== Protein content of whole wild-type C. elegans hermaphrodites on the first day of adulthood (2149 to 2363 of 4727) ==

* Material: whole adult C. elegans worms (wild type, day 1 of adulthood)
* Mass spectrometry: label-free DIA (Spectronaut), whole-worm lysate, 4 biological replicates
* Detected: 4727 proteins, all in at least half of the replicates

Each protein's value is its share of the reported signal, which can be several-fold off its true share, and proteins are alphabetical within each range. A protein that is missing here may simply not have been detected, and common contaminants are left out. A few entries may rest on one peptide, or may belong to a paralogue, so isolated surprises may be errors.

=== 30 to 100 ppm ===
* acs-17 Fatty Acid CoA Synthetase family
* acs-2 Fatty Acid CoA Synthetase family
* aipl-1 AIP1 (Actin Interacting Protein 1) Like
* aman-2 Alpha-mannosidase
* apa-2 AdaPtin, Alpha chain (Clathrin associated complex)
* apm-1 AdaPtin, Mu/medium chain (Clathrin associated complex)
* arx-3 ARp2/3 compleX component
* B0001.4 Probable uridine-cytidine kinase
* B0035.3 Macro domain-containing protein
* B0238.11 HMG box domain-containing protein
* bmy-1 Boca/MESD chaperone for YWTD beta-propeller-EGF
* C01B10.11 DUF7596 domain-containing protein
* C02F5.3 Uncharacterized GTP-binding protein C02F5.3
* C04F12.5 Activin_recp domain-containing protein
* C08E8.4 NADAR domain-containing protein
* C18E9.5 Conserved domain protein
* C24H12.4 RNA helicase
* C25F9.11 PH domain-containing protein
* C25H3.7 GST_C_6 domain-containing protein
* C36A4.4 Probable UDP-N-acetylglucosamine pyrophosphorylase
* C41G11.1 Calcineurin-like phosphoesterase domain-containing protein
* C45G9.6 Uncharacterized protein C45G9.6
* C49H3.3 UPF0642 protein YBL028C
* C52E12.1 RING-type E3 ubiquitin transferase
* C53D6.7 Galectin
* cal-5 CALmodulin related genes
* cash-1 CKA And Striatin Homolog
* cav-1 Caveolin-1
* cdk-1 Cyclin-dependent kinase 1
* cdl-1 Histone RNA hairpin-binding protein
* CELE_cTel55X.1 FAR-17a/AIG1-like protein
* CELE_E04F6.8 Cuticle protein
* CELE_F01D5.5 ShKT domain-containing protein
* CELE_F15E6.3 RNA binding protein
* CELE_F20D1.3 Protein Skeletor
* CELE_F20G2.3 CRAL-TRIO domain-containing protein
* CELE_F28H7.3 Fungal lipase-type domain-containing protein
* CELE_F32A5.8 DeHydrogenases, Short chain
* CELE_F35D11.5 Cytochrome c oxidase assembly factor 3
* CELE_F39H12.3 RIIa domain-containing protein
* CELE_F40F8.11 NADAR domain-containing protein
* CELE_F40G9.17 26S proteasome non-ATPase regulatory subunit 10
* CELE_F41D9.2 DOMON domain-containing protein
* CELE_F43C9.2 EF-hand domain-containing protein
* CELE_F44D12.2 DUF7622 domain-containing protein
* CELE_F46C5.9 WD_REPEATS_REGION domain-containing protein
* CELE_F48D6.4 NADH-ubiquinone oxidoreductase subunit
* CELE_F49H12.5 Thioredoxin domain-containing protein
* CELE_F52E4.5 Fucose-specific lectin
* CELE_H06I04.3 Putative rRNA methyltransferase
* CELE_H17B01.2 Collagen alpha-5(IV) chain
* CELE_H43I07.3 dolichyl-phosphate beta-glucosyltransferase
* CELE_K07A12.1 Nulp1-pending protein
* CELE_R13A5.10 CMP/dCMP-type deaminase domain-containing protein
* CELE_R186.3 ADP-ribosylation factor-related protein 1
* CELE_T01C8.2 PHB domain-containing protein
* CELE_T04A11.1 Phenazine biosynthesis-like domain-containing protein
* CELE_T04G9.7 DUF148 domain-containing protein
* CELE_T05H10.1 Ubiquitin carboxyl-terminal hydrolase
* CELE_T06E6.1 WD repeat-containing protein 74
* CELE_T09A5.15 Small integral membrane protein 26
* CELE_T10F2.2 Mitochondrial ornithine transporter 1
* CELE_T12D8.9 Protein PFC0760c-like
* CELE_T20G5.9 Partner of Y14 and mago
* CELE_T22C1.6 Transport and Golgi organization protein 1 homolog
* CELE_T23G7.3 G-patch domain-containing protein
* CELE_T26E3.4 RWD domain-containing protein
* CELE_T28F3.8 EGF-like domain-containing protein
* CELE_W05B5.1 Uncharacterized protein
* CELE_Y37E3.11 ethanolamine-phosphate cytidylyltransferase
* CELE_Y41D4A.5 Protein-tyrosine-phosphatase
* CELE_Y44E3A.4 SH3 domain-containing protein
* CELE_Y45F10B.13 Chitin-binding type-2 domain-containing protein
* CELE_Y47D9A.1 Nucleotidyl transferase domain-containing protein
* CELE_Y54G11A.1 PKD_channel domain-containing protein
* CELE_Y54G11A.7 Tetratricopeptide repeat protein 38
* CELE_Y54H5A.1 Glutamate-rich WD repeat-containing protein 1
* CELE_Y56A3A.7 Homeobox protein cut-like
* CELE_Y57E12AL.6 Uncharacterized protein
* CELE_Y71G12B.10 hydroxymethylglutaryl-CoA lyase
* CELE_Y73F8A.27 2Fe-2S ferredoxin-type domain-containing protein
* CELE_Y82E9BR.14 Glycolipid transfer protein domain-containing protein
* CELE_ZK858.6 Transmembrane 9 superfamily member
* CELE_ZK899.2 Acyltransferase 3 domain-containing protein
* CELE_ZK970.7 SXP/RAL-2 family protein Ani s 5-like cation-binding domain-containing protein
* cest-1 Carboxylic ester hydrolase
* cest-33 Esterase cest-33
* cnp-2 Calcineurin-interacting protein 2
* col-140 COLlagen
* col-184 COLlagen
* col-73 COLlagen
* cpf-2 Cleavage and Polyadenylation Factor
* cpr-1 Gut-specific cysteine proteinase
* cpx-1 Putative complexin-1
* csn-6 COP9 signalosome complex subunit 6
* ctsa-4.1 Serine carboxypeptidase ctsa-4.1
* cyn-13 Peptidyl-prolyl cis-trans isomerase E
* cyn-15 CYclophyliN
* cyp-14a5 CYtochrome P450 family
* daf-31 N-alpha-acetyltransferase daf-31
* dao-4 Protein dao-4
* daz-1 DAZ protein 1
* dcap-1 mRNA-decapping enzyme 1
* ddo-2 D-aspartate oxidase 2
* ddx-19 DEAD boX helicase homolog
* dhs-19 DeHydrogenases, Short chain
* dnj-1 DnaJ homolog subfamily B member 1
* dnj-16 DNaJ domain (Prokaryotic heat shock protein)
* dpf-3 Dipeptidyl Peptidase Four (IV) family
* dur-1 Dauer Up-Regulated
* E02H1.6 Adenylate kinase isoenzyme 6 homolog
* efhd-1 EF HanD calcium binding protein
* eif-1 Eukaryotic Initiation Factor
* elo-6 Long chain fatty acid elongase 6
* emb-4 Intron-binding protein aquarius
* emg-1 Ribosomal RNA small subunit methyltransferase nep-1
* endu-2 ENDonuclease, poly(U) specific
* ent-1 Equilibrative Nucleoside Transporter
* epn-1 EPsiN (Endocytic protein) homolog
* F25G6.8 Signal recognition particle 14 kDa protein
* F42A8.1 Uncharacterized protein F42A8.1
* faah-4 Monoglyceride lipase faah-4
* fard-1 Fatty acyl-CoA reductase
* fat-1 Omega-3 fatty acid desaturase fat-1
* fat-6 Delta(9)-fatty-acid desaturase fat-6
* folt-2 Folate-like transporter 2
* gba-4 Putative glucosylceramidase 4
* gck-1 Germinal center kinase 1
* ger-1 GDP-L-fucose synthase
* gop-2 GPN-loop GTPase 1
* hlh-30 Helix-loop-helix protein 30
* ile-2 Intracellular LEctin
* inx-16 Innexin-16
* let-711 CCR4-NOT transcription complex subunit let-711
* letm-1 LETM1 (Leucine zipper, EF-hand, TransMembrane mitochondrial protein) homolog
* lias-1 Lipoyl synthase, mitochondrial
* lon-8 Protein lon-8
* lpd-7 Pescadillo homolog
* mans-2 Mannosyl-oligosaccharide 1,2-alpha-mannosidase mans-2
* mcm-7 DNA helicase
* metl-1 tRNA (guanine-N(7)-)-methyltransferase
* moc-2 MOlybdenum Cofactor biosynthesis
* mrp-1 ABC-type glutathione-S-conjugate transporter
* mrpl-1 Mitochondrial Ribosomal Protein, Large
* mrpl-10 Mitochondrial Ribosomal Protein, Large
* mrpl-16 Mitochondrial Ribosomal Protein, Large
* mrpl-28 Mitochondrial Ribosomal Protein, Large
* mrpl-32 Large ribosomal subunit protein bL32m
* mrps-10 Small ribosomal subunit protein uS10m
* mrps-34 Mitochondrial Ribosomal Protein, Small
* mrps-9 Small ribosomal subunit protein uS9m
* mvk-1 MeValonate Kinase
* nas-11 Zinc metalloproteinase nas-11
* nas-20 Zinc metalloproteinase nas-20
* ncap-1 NeCAP (NECAP) endocytosis associated protein homolog
* ndx-6 Putative nudix hydrolase 6
* ndx-9 NAD-capped RNA hydrolase ndx-9
* nft-1 Nitrilase and fragile histidine triad fusion protein NitFhit
* noah-2 NOmpA Homolog (Drosophila nompA: no mechanoreceptor potential A)
* nos-3 NanOS related
* npp-19 Nucleoporin NUP35
* nra-2 Nicalin
* nstp-5 Nucleotide Sugar TransPorter family
* ntl-9 NOT-Like (Yeast CCR4/NOT complex component)
* odr-4 Odorant response abnormal protein 4
* pcyt-1 Putative choline-phosphate cytidylyltransferase
* pfas-1 Probable phosphoribosylformylglycinamidine synthase
* pgal-1 Probable peptidyl-alpha-hydroxyglycine alpha-amidating lyase pgal-1
* pid-3 Protein pid-3
* pmp-1 Peroxisomal Membrane Protein related
* pmp-5 Peroxisomal Membrane Protein related
* pph-4.1 Serine/threonine-protein phosphatase 4 catalytic subunit 1
* pps-1 Bifunctional 3'-phosphoadenosine 5'-phosphosulfate synthase pps-1
* ppw-2 Piwi-like protein
* pqn-53 Prion-like-(Q/N-rich)-domain-bearing protein
* psmd-9 Probable 26S proteasome non-ATPase regulatory subunit 9
* rap-1 Ras-related protein Rap-1
* rfc-2 RFC (DNA replication factor) family
* rme-8 Endocytosis protein RME-8
* romo-1 (Reactive Oxygen species MOdulator) homolog
* rpb-4 RNA Polymerase II (B) subunit
* rpb-8 Probable DNA-directed RNA polymerases I, II, and III subunit RPABC3
* sao-1 Suppressor of aph-1
* set-27 SET (Trithorax/polycomb) domain containing
* sftb-2 Splicing Factor ThreeB (3b) Subunit homolog
* skr-8 Skp1-related protein
* slc-36.2 SLC (SoLute Carrier) homolog
* sma-1 Spectrin beta chain
* snrp-200 U5 small nuclear ribonucleoprotein 200 kDa helicase
* spcs-1 Signal peptidase complex subunit 1
* srp-2 Serpin domain-containing protein
* stim-1 Stromal interaction molecule 1
* strl-1 Steroidogenic acute regulatory-like protein 1
* suox-1 SUlfite OXidase
* T13F2.2 Putative RNA polymerase II transcriptional coactivator
* T26G10.1 Putative ATP-dependent RNA helicase T26G10.1
* tin-9.2 Mitochondrial import inner membrane translocase subunit Tim10B
* tns-1 Tensin homolog
* top-2 DNA topoisomerase 2 top-2
* ufd-3 Ubiquitin fusion degradation protein 3 homolog
* ugt-29 UDP-GlucuronosylTransferase
* ugt-41 UDP-GlucuronosylTransferase
* unc-132 NadR/Ttd14 AAA domain-containing protein
* unc-45 UNC-45
* vps-2 Related to yeast Vacuolar Protein Sorting factor
* vps-20 Related to yeast Vacuolar Protein Sorting factor
* vps-45 Related to yeast Vacuolar Protein Sorting factor
* xpo-2 EXPOrtin (Nuclear export receptor)
* xrn-1 5'-3' exoribonuclease 1
* Y51H4A.7 Probable urocanate hydratase
* ZC262.2 Uncharacterized protein ZC262.2
* ZK1073.1 Uncharacterized protein ZK1073.1
* ZK1236.5 Uncharacterized protein ZK1236.5
* ZK1320.2 Uncharacterized protein ZK1320.2
* ZK353.9 PITH domain-containing protein ZK353.9